Title: Homo sapiens DHRS7B – Dehydrogenase/reductase SDR family member 7B (entries 1 to 201 of 604)

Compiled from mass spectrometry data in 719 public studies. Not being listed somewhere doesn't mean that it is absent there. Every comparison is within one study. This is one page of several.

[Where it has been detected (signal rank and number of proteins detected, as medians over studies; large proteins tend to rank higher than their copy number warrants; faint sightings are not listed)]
- anterior lens capsule; rank 700 of 5500 (1 study)
- OE19 cells; rank 780 of 3200 (1 study)
- small airway; rank 780 of 2600 (1 study)
- MFM223 and MDA-MB-231 cells; rank 1300 of 6900 (1 study)
- proximal tubular epithelial cells; rank 1300 of 6400 (1 study)
- jejunal enteroids; rank 1300 of 6700 (1 study)
- rectal cancer; rank 1000 of 4000 (1 study)
- jejunal enterocytes; rank 1300 of 6200 (1 study)
- retinal pigment epithelium; rank 1400 of 7100 (1 study)
- bile duct; rank 1100 of 4600 (1 study)
- nasal epithelium ALI culture (Homo sapiens with Severe acute respiratory syndrome coronavirus 2); rank 1100 of 4300 (1 study)
- nasal epithelium ALI culture; rank 1100 of 4300 (1 study)
- KM12L4a cells; rank 1300 of 5600 (1 study)
- skin organoid epidermis; rank 1500 of 7100 (1 study)
- hepatic stellate cells; rank 1500 of 6400 (1 study)
- sperm; rank 1300 of 4000 (7 studies, 1100 to 1700)
- PEO1 cells; rank 1600 of 6300 (1 study)
- skeletal muscle; rank 980 of 2400 (13 studies, middle half 790 to 1100)
- occipital artery; rank 1300 of 4200 (1 study)
- NUGC-4 cells; rank 970 of 2300 (1 study)
- heart left ventricle; rank 1700 of 6800 (2 studies, 880 to 2500)
- jejunal mucosa; rank 1700 of 6400 (1 study)
- adipocytes; rank 1300 of 3700 (2 studies, 1100 to 1500)
- OV231 cells; rank 1800 of 7200 (1 study)
- MKN45 cells; rank 1100 of 2400 (1 study)
- N/TERT-1 keratinocytes; rank 1800 of 6900 (1 study)
- cardiac organoids; rank 1800 of 6600 (1 study)
- skeletal muscle fibers; rank 990 of 2100 (6 studies, 710 to 1200)
- osteoblasts; rank 1800 of 7100 (1 study)
- 2-cell embryo; rank 1700 of 6100 (1 study)
- prostate tumor orthograft (Homo sapiens with Mus musculus); rank 1200 of 3000 (1 study)
- Flp-In T-REx 293 cells; rank 2100 of 8300 (1 study)
- limbal epithelial stem cells; rank 1500 of 4100 (1 study)
- 293T cells; rank 2000 of 7600 (1 study)
- ABC-1 cells; rank 1400 of 3300 (1 study)
- 293T cells (Homo sapiens with Severe acute respiratory syndrome coronavirus 2); rank 2000 of 7600 (1 study)
- LNCaP cells; rank 1800 of 6000 (5 studies, 640 to 3200)
- KM12 cells; rank 1800 of 5500 (2 studies, 1400 to 2100)
- iPSC-derived macrophages; rank 1900 of 6400 (2 studies, 1900 to 2000)
- iPSC-derived retinal pigment epithelium; rank 2100 of 7600 (1 study)
- NCI-H660 cells; rank 2400 of 9500 (1 study)
- OVCAR-3 cells; rank 2300 of 8700 (2 studies, 1400 to 3200)
- temporal artery; rank 1600 of 4200 (1 study)
- soleus muscle; rank 1700 of 4700 (2 studies, 1200 to 2100)
- blood platelets; rank 1400 of 3200 (3 studies, 1300 to 1400)
- pancreatic stroma; rank 1800 of 5300 (1 study)
- urothelial tumor cells; rank 1500 of 3700 (1 study)
- exocrine pancreas parenchyma; rank 1900 of 5900 (1 study)
- enteroids; rank 2000 of 6300 (1 study)
- skin; rank 1700 of 4700 (5 studies, 1300 to 3100)
- craniopharyngioma; rank 1500 of 3600 (1 study)
- kidney cortex; rank 1700 of 4600 (2 studies, 1600 to 1800)
- patient-derived tumoroids; rank 2100 of 6600 (1 study)
- LGG275 astrocytoma cells; rank 1900 of 5300 (1 study)
- KYSE-270 cells; rank 2300 of 8300 (1 study)
- astrocytes; rank 1900 of 5600 (1 study)
- honeycomb cyst airway; rank 1500 of 3500 (1 study)
- iPSC-derived astrocytes; rank 2100 of 6800 (4 studies, 1600 to 3500)
- valve interstitial cells; rank 2300 of 7600 (1 study)
- HPAC cells; rank 2000 of 6100 (1 study)
- induced hepatocytes; rank 2000 of 5900 (1 study)
- SK-MEL-2 cells; rank 2100 of 6600 (1 study)
- bronchial epithelial cells; rank 1600 of 3700 (1 study)
- pancreas; rank 2100 of 6200 (3 studies, 2100 to 4000)
- Huh7 cells (Homo sapiens with Severe acute respiratory syndrome coronavirus 2); rank 2300 of 7600 (1 study)
- liver spheroids; rank 2100 of 5900 (1 study)
- liver metastasis; rank 2200 of 7000 (1 study)
- hepatocytes; rank 1700 of 4100 (5 studies, 1300 to 1800)
- blood; rank 1600 of 3400 (1 study)
- BJ fibroblasts; rank 1300 of 2500 (1 study)
- LX-2 cells; rank 2300 of 7300 (2 studies, 1600 to 3000)
- prefrontal cortex; rank 2500 of 8500 (1 study)
- kidney tubular epithelial cells; rank 2600 of 9200 (1 study)
- placental villi; rank 1500 of 3200 (1 study)
- LS180 cells; rank 2800 of 11000 (1 study)
- HEK293 Flp-In cells; rank 2500 of 8400 (1 study)
- oocytes; rank 1200 of 1900 (1 study)
- cervical squamous cell carcinoma cells; rank 2200 of 6300 (1 study)
- pancreatic cancer cells; rank 2200 of 6300 (3 studies, 1900 to 3100)
- SF188 cells; rank 1400 of 2800 (1 study)
- AML blasts; rank 2100 of 5800 (2 studies, 1100 to 3100)
- skin tumor; rank 2200 of 6500 (1 study)
- A673 cells; rank 2200 of 6300 (1 study)
- germinal vesicle oocytes; rank 2200 of 6000 (1 study)
- iPSC-derived endothelial cells; rank 2300 of 6700 (1 study)
- dermal fibroblasts; rank 2100 of 5800 (6 studies, 1500 to 3900)
- bone marrow mesenchymal stem cells; rank 2400 of 7100 (1 study)
- placental villi (Homo sapiens with Zika virus); rank 1600 of 3200 (1 study)
- kidney; rank 1800 of 4200 (4 studies, 1400 to 2400)
- substantia nigra; rank 2000 of 5000 (2 studies, 690 to 3300)
- articular chondrocytes; rank 2400 of 7200 (1 study)
- Huh1 cells; rank 2200 of 5900 (2 studies, 2000 to 2400)
- GP2d cells; rank 2300 of 6200 (1 study)
- LS1034 cells; rank 2600 of 7900 (1 study)
- air-liquid interface bronchial epithelial cultures (Homo sapiens with Rhinovirus C); rank 1300 of 1900 (1 study)
- heart; rank 1900 of 4300 (2 studies, 1200 to 2600)
- mesenchymal stem cells; rank 2000 of 4800 (2 studies, 1600 to 2400)
- muscle-tendon tissue; rank 1600 of 3000 (1 study)
- NCI-H1975 cells; rank 2600 of 7900 (1 study)
- breast tumor; rank 2000 of 4600 (5 studies, 1800 to 3300)
- NCI-H929 cells; rank 2700 of 8500 (1 study)
- osteosarcoma cells; rank 2500 of 7100 (1 study)
- SU.86.86 cells; rank 2600 of 7900 (1 study)
- platelets; rank 1700 of 3500 (4 studies, 1300 to 1800)
- prostate cancer cells; rank 2700 of 8400 (2 studies, 2400 to 2900)
- urothelial tumoroids; rank 1800 of 3800 (1 study)
- left ventricle myocardium; rank 1500 of 2700 (1 study)
- T-REx-293 cells; rank 2500 of 7100 (2 studies, 2300 to 2600)
- skin fibroblasts; rank 2100 of 5000 (4 studies, 1700 to 6200)
- HEK293T cells (Homo sapiens with Severe acute respiratory syndrome coronavirus 2); rank 2100 of 5200 (1 study)
- astrocytes (Homo sapiens with Severe acute respiratory syndrome coronavirus 2); rank 2200 of 5600 (1 study)
- astrocytes (Homo sapiens with Human immunodeficiency virus 1 with Severe acute respiratory syndrome coronavirus 2); rank 2200 of 5600 (1 study)
- type 2 skeletal muscle fibers; rank 1300 of 1900 (1 study)
- blastocyst; rank 2300 of 5800 (1 study)
- organotypic epidermis; rank 2500 of 6700 (1 study)
- cultured cancer cells; rank 2700 of 8300 (1 study)
- intestinal organoid monolayers (Homo sapiens with microbial community); rank 2400 of 6300 (1 study)
- iPSC-derived cardiac cells; rank 2500 of 6800 (1 study)
- SCC-25 cells; rank 1700 of 3300 (1 study)
- right atrial appendage; rank 1900 of 3900 (1 study)
- T cells; rank 2100 of 4900 (2 studies, 1000 to 3200)
- thoracic aorta; rank 2500 of 6800 (1 study)
- esophagus; rank 2400 of 5800 (3 studies, 2300 to 4000)
- myocardium; rank 2400 of 6000 (1 study)
- Ishikawa cells; rank 2600 of 6800 (1 study)
- HMC3 cells; rank 2800 of 8100 (2 studies, 2600 to 3100)
- 22Rv1 cells; rank 2400 of 6000 (5 studies, 1400 to 2900)
- iPSC-derived cardioids; rank 2100 of 4600 (1 study)
- leukemic stem/progenitor cells; rank 2800 of 7800 (1 study)
- liver; rank 2200 of 4800 (16 studies, middle half 1600 to 2800)
- differentiated neural progenitor cells; rank 2400 of 5900 (1 study)
- HEK293 cells; rank 2600 of 7000 (34 studies, middle half 2300 to 3500)
- iPSC-derived dopaminergic neurons; rank 3000 of 8800 (1 study)
- CD8+ T cells; rank 1700 of 2900 (1 study)
- iris; rank 1700 of 2800 (1 study)
- synovial fibroblasts; rank 2500 of 6000 (1 study)
- primary hepatocytes; rank 2300 of 5400 (2 studies, 2200 to 2500)
- CuFi-5 cells; rank 2000 of 3700 (1 study)
- right ventricle myocardium; rank 1700 of 2600 (1 study)
- Flp-In 293 cells; rank 2800 of 7700 (1 study)
- lung adenocarcinoma cells; rank 2800 of 7100 (2 studies, 1700 to 3800)
- HEK293T cells; rank 2600 of 6300 (27 studies, middle half 2000 to 3300)
- skeletal muscle myotubes; rank 1900 of 3400 (2 studies, 1500 to 2400)
- brown adipocytes; rank 1800 of 3100 (1 study)
- giant cell tumor of bone cells; rank 2800 of 7000 (1 study)
- cardiac fibroblasts; rank 2100 of 3900 (1 study)
- hepatocyte spheroids; rank 1900 of 3200 (3 studies, 1500 to 2000)
- HepG2 cells; rank 3000 of 7800 (12 studies, middle half 2200 to 3400)
- pancreatic islets; rank 2300 of 4700 (1 study)
- HEK293A cells; rank 2200 of 4400 (1 study)
- SW1463 cells; rank 3200 of 8600 (1 study)
- MDA-MB-231 cells; rank 2500 of 5300 (22 studies, middle half 2200 to 3000)
- left atrium; rank 2500 of 5300 (1 study)
- epithelium overlying fibroblastic foci; rank 1700 of 2500 (1 study)
- Capan-2 cells; rank 2400 of 4900 (1 study)
- PC-3 cells; rank 2900 of 7200 (6 studies, 2300 to 4900)
- low-grade serous ovarian cancer cells; rank 2000 of 3400 (1 study)
- midbrain organoids; rank 2800 of 6300 (1 study)
- intestinal epithelial cell monolayers; rank 2600 of 5500 (1 study)
- prostate cancer organoids; rank 2900 of 7100 (1 study)
- carotid atherosclerotic plaque; rank 2300 of 4400 (1 study)
- bone marrow mesenchymal stromal cells; rank 2400 of 4800 (2 studies, 2300 to 2600)
- lung; rank 3000 of 7300 (4 studies, 2500 to 3700)
- embryonic stem cells; rank 3200 of 8100 (4 studies, 2200 to 4000)
- MIA PaCa-2 cells; rank 2700 of 6100 (8 studies, middle half 2600 to 2900)
- HepAD38 cells; rank 2300 of 4400 (1 study)
- HFF-1 cells (Homo sapiens with Human betaherpesvirus 5); rank 2500 of 5100 (1 study)
- HT-29 cells; rank 3200 of 8300 (4 studies, 1700 to 3800)
- MDA-MB-415 cells; rank 2300 of 4000 (1 study)
- cultured adipocytes; rank 2700 of 6000 (1 study)
- QBI-293 cells; rank 3000 of 7000 (1 study)
- MCF-7 cells; rank 2900 of 6500 (18 studies, middle half 2100 to 3200)
- coronary artery smooth muscle cells; rank 2100 of 3600 (2 studies, 1900 to 2300)
- SIG-M5 cells; rank 2700 of 5800 (1 study)
- macrophages; rank 2200 of 3900 (1 study)
- HGEK-16 gingival keratinocytes (Homo sapiens with Aggregatibacter actinomycetemcomitans); rank 2100 of 3300 (1 study)
- granulosa cells; rank 2300 of 4000 (2 studies, 2100 to 2400)
- mesangial cells; rank 3000 of 6800 (1 study)
- OCI-AML3 cells; rank 2400 of 4300 (3 studies, 2300 to 2800)
- AML cells; rank 2800 of 6000 (3 studies, 2600 to 3900)
- monocytes; rank 1900 of 2800 (1 study)
- Caco-2 cells; rank 2500 of 4900 (6 studies, 1500 to 4600)
- synovial membrane; rank 3000 of 7000 (1 study)
- kidney tubulointerstitium; rank 3000 of 6800 (1 study)
- metastatic pancreatic ductal adenocarcinoma tumor; rank 3000 of 7000 (1 study)
- Hs 578T cells; rank 2800 of 5800 (1 study)
- tonsil; rank 2600 of 5000 (1 study)
- KM12C cells; rank 3000 of 6800 (1 study)
- DKFZ-BT66 cells; rank 2800 of 5700 (1 study)
- A431 cells; rank 3300 of 8000 (2 studies, 3000 to 3600)
- gastric cancer cell lines; rank 3200 of 7500 (1 study)
- ovarian carcinoma; rank 2500 of 4400 (1 study)
- OECM-1 cells; rank 3000 of 6700 (1 study)
- DAOY cells; rank 2900 of 5900 (2 studies, 2100 to 3600)
- HGEK-16 gingival keratinocytes (Homo sapiens with Aggregatibacter aphrophilus with Aggregatibacter actinomycetemcomitans); rank 2100 of 3300 (1 study)
- Calu-3 cells; rank 3200 of 7400 (2 studies, 2800 to 3700)
- OKF6/TERT1 cells; rank 2400 of 4100 (1 study)
- keratinocytes; rank 2400 of 4100 (4 studies, 1800 to 2700)
- cortical organoids; rank 2600 of 4800 (1 study)
- LPS141 cells; rank 3100 of 6600 (1 study)
- olfactory mucosa; rank 2200 of 3300 (1 study)